**TPX2 (Targeting Protein for Xenopus Klp2)-Like (tpxl-1), Caenorhabditis elegans**

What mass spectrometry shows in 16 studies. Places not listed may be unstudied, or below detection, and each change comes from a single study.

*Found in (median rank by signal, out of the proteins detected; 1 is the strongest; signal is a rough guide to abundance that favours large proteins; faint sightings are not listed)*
- young adult — no. 1000 of 5400 (1 study)
- whole organism — no. 1600 of 4100 (6 studies, 1100 to 2400)
- whole animal — no. 1900 of 5000 (3 studies, 1300 to 2000)
- gonad — no. 1700 of 2700 (1 study)
- whole body — no. 2400 of 5100 (4 studies, 1900 to 2700)

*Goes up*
- adult day 10 vs adult day 5 — single whole adult Caenorhabditis elegans worms — 2x (n=10)
- ufd-3 mutant vs wild type — whole Caenorhabditis elegans worms — 1.6x (n=3)
- day 5 vs day 1 of adulthood, wild type — whole adult C. elegans worms — 3.2x (n=4)
- day 15 vs day 1 of adulthood, wild type — whole adult C. elegans worms — 1.8x (n=4)

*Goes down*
- mobility class C vs mobility class B — single whole aged Caenorhabditis elegans worms — 1.9x (n=10)
- metformin (100 mM) vs untreated, in wild-type worms — whole wild-type Caenorhabditis elegans worms grown on E. coli — 1.7x (n=3)

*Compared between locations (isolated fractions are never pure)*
- gonad vs intestine, tissue pooled from five worms — Caenorhabditis elegans — quantified only in gonad, 5 worms (n=4)